# Gallus gallus EIF2D, Eukaryotic translation initiation factor 2D

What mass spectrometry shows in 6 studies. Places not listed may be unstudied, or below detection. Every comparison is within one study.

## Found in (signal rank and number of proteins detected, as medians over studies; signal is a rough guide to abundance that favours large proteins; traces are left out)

DT40 cells [#1900 of 5100 (2 studies, 1800 to 2100)]
bursa of Fabricius (Gallus gallus with Reticuloendotheliosis virus) [#2100 of 5600 (1 study)]
midbrain [#3100 of 5800 (1 study)]
liver [#3500 of 5300 (1 study)]
brain [#4100 of 6300 (1 study)]